Title: HINT2, Adenosine 5'-monophosphoramidase HINT2 in Bos taurus [Q8SQ21]

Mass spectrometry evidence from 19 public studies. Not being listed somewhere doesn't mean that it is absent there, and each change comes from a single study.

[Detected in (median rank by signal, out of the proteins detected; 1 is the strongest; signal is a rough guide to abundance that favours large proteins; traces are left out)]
- testis | #480 of 4400 (1 study)
- 4-6 cell embryo | #400 of 1600 (1 study)
- sperm | #440 of 1700 (3 studies, 320 to 710)
- liver | #310 of 720 (1 study)
- anterior pituitary | #790 of 3800 (1 study)
- kidney | #1200 of 5200 (1 study)
- arcuate nucleus | #1100 of 4300 (1 study)
- corpus luteum | #740 of 1700 (1 study)
- cumulus cells | #830 of 2100 (1 study)
- 8-12 cell embryo | #780 of 1600 (1 study)
- blastocyst | #1000 of 2300 (1 study)
- embryo | #910 of 1700 (1 study)
- vitreous humor | #760 of 1200 (1 study)
- MDBK cells (Bos taurus with Caprine alphaherpesvirus 1) | #1500 of 3100 (1 study)
- MDBK cells | #1600 of 3100 (1 study)
- submandibular gland | #1600 of 3100 (1 study)
- granulosa cells | #2200 of 4100 (1 study)
- rumen epithelium | #1900 of 3000 (1 study)

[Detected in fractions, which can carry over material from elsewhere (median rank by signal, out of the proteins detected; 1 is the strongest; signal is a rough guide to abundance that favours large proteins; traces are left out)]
- heart, mitochondria | #270 of 3500 (1 study)
- vitreous humor, extracellular vesicles | #250 of 970 (1 study)

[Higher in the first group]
- corpus luteum of German Fleckvieh dairy cows; estrous cycle day 8-12 vs day 5-7: 2.4x (n=8)